## CAVIN1 (Caveolae associated protein 1) in Felis catus [M3X6G1]

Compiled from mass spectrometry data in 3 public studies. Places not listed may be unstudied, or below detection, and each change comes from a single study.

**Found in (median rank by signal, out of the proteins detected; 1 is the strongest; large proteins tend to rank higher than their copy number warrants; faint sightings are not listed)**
  adipose tissue	rank 9 of 350 (1 study)
  connective tissue	rank 130 of 1800 (1 study)
  heart	rank 130 of 530 (1 study)
  skeletal muscle	rank 330 of 2100 (1 study)
  renal medulla	rank 570 of 2400 (1 study)
  renal cortex	rank 780 of 2600 (1 study)